CPA N-carbamoylputrescine amidase in Oryza sativa

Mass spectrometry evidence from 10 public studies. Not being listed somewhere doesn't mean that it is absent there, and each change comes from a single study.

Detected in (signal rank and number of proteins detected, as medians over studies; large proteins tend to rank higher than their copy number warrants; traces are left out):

• leaf: #850 of 6800 (6 studies, 470 to 2300)
• seedling: #750 of 4200 (1 study)
• leaf (Oryza sativa with Magnaporthe oryzae): #590 of 2300 (1 study)
• seed: #1000 of 6000 (1 study)
• shoot (Oryza sativa with Rhizoctonia solani): #920 of 4300 (1 study)
• shoot: #990 of 4300 (1 study)
• anther: #1100 of 2000 (1 study)
• cultured cells: #1200 of 1900 (1 study)

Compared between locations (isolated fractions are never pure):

• seed vs leaf — Oryza sativa — 1.9-fold lower (n=3)